# UL14 (Tegument protein UL14), Human herpesvirus 1

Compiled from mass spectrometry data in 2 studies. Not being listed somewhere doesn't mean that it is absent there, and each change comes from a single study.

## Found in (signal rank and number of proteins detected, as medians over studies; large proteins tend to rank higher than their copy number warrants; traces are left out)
• monocyte-derived mature dendritic cells (Homo sapiens with Human alphaherpesvirus 1); no. 950 of 3900 (1 study)
• mature monocyte-derived dendritic cells (Homo sapiens with human herpesvirus 1); no. 1100 of 3800 (1 study)
• mature monocyte-derived dendritic cells (Homo sapiens with human herpesvirus 2); no. 2600 of 3800 (1 study)
• monocyte-derived mature dendritic cells (Homo sapiens with Human alphaherpesvirus 2); no. 2600 of 3900 (1 study)
• iPSC-derived neurons (Homo sapiens with Human alphaherpesvirus 1); no. 4600 of 8400 (1 study)

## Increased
• human iPSC-derived (KOLF2.1J) neurons differentiated for 21 days | HSV-1 (MOI 0.1, 5 days) vs mock infection | 15× (n=3)
• human iPSC-derived (KOLF2.1J) neurons differentiated for 21 days | HSV-1 (MOI 1, 5 days) vs mock infection | 18× (n=3)
• human iPSC-derived (KOLF2.1J) neurons differentiated for 21 days | HSV-1 (MOI 5, 5 days) vs mock infection | 15× (n=3)
• monocyte-derived mature dendritic cells generated in culture from human blood | HSV-1 infection (8 h) vs mock infection | quantified only in HSV-1 8 h (n=3)